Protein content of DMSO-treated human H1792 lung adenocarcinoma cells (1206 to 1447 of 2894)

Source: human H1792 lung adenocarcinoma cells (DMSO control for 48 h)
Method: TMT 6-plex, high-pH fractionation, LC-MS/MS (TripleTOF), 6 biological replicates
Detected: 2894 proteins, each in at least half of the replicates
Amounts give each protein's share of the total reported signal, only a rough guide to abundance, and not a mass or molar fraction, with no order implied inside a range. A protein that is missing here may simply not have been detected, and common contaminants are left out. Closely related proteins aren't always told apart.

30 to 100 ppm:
ABHD14B
ACADM
ACOT9
ADRM1
AKAP12
AKR1A1
AKR7A2
AKT1
ANP32E
AP2S1
APEH
ARF4
ARHGAP1
ARHGAP18
ASPH
ATG3
ATP1A1
ATP5F1D
ATP5F1EP2/ATP5F1E
BAZ1A
CANX
CARHSP1
CCDC124
CD44
CELF1
CHLSN
CHMP1A
CHORDC1
CIRBP
CLPX
COL1A2
COPS4
COPZ1
COX6B1
CPSF1
CRABP2
CRK
CRYZ
CSNK2A1/CSNK2A3
CSNK2B
CTPS2
CUL1
DAP3
DBR1
DCPS
DCTN3
DDX41
DDX50
DFFA
DIABLO
DNAJB4
DNM1
DNMT1
DPY30
DUSP12
EIF2AK2
EIF3D
EIF4E
ELMO1
EMC2
EML4
EPS15
ERC1
ERI1
EXOC4
EXOSC10
EXOSC4
FHL1
FIS1
GABARAPL2
GAPVD1
GFUS
GIGYF2
GLB1
GMPPA
GNAI2/GNAI1/GNAI3
GNB4
GNPNAT1
GNS
GOLGA3
GORASP2
GPX1
GSTM4
HADH
HAGH
HAT1
HEATR3
HIBCH
HK2
HMGCS1
HPCAL1/HPCA
HSPA14
IDH2
ILKAP
INTS14
ITGB1
JPT2
KCMF1
KDM1A
KLC1
KPNA6
LACTB
LAMP2
LGALS3BP
LGALSL
LRPAP1
LSM1
LUC7L3
RRM domain-containing protein (M0QYT0)
M6PR
MAD2L1
MAP1LC3B/MAP1LC3B2/MAP1LC3A
MAP2K2
MAP4K5
MARK2
MAT2B
METTL1
METTL16
MIX23
MOB1A/MOB1B
MOV10
MRE11
MRPL11
MRPL24
MRPS2
MSH6
MSTO1
MYO1C
NAA50
NAE1
NCAPD3
NCAPG
NCBP1
NCKAP1
NDUFA9
NEDD4
NIBAN2
NNT
NOB1
NOL9
NQO2
NUDT4/NUDT4B
NUP153
NUP160
NUP188
NUP50
OGFR
OGT
OSBP
PABPN1
PALM2AKAP2
PAPSS2
PCBD1
PCYT1A
PDHB
PDHX
PDLIM7
PDXK
PFDN4
PGLS
PGP
PLCB3
PLRG1
POLR1E
POLR2A
POLR2B
POLR2G
POLR2I
POMP
PPA2
PPIH
PPIL1
PPP1R8
PPP2R2A
PPT1
PRKAR2A
PRPF4
PRRC1
PSMB10
PSMD9
PSPH
PXN
RAB21
RAB7A
RAD50
RBM5
RCN3
REXO2
RNMT
RPIA
RPN1
RPRD1B
RRS1
S100A16
SCAF8
SCFD1
SCPEP1
SDF4
SEC13
SEH1L
SELENOH
SF3B4
SF3B6
SH3KBP1
SLC4A1AP
SMAD3/SMAD9/SMAD2/…
SMAD4
SMARCA4
SMCHD1
SNRPC
SP100
STAG2
SUPT4H1
SYPL1
TBC1D15
TBCE
TCEA1
TCEAL4
TFAM
THBS1
THOC3
THYN1
TIA1
TMEM263
TRA2A
TRAPPC2/TRAPPC2B
TRIR
TUBA1C
TXNDC9
UBE2O
UBR5
UQCRB
USP9X
VASP
WBP11
WDHD1
WDR12
WDR43
WDR5
WDR82
ZC3H14
ZPR1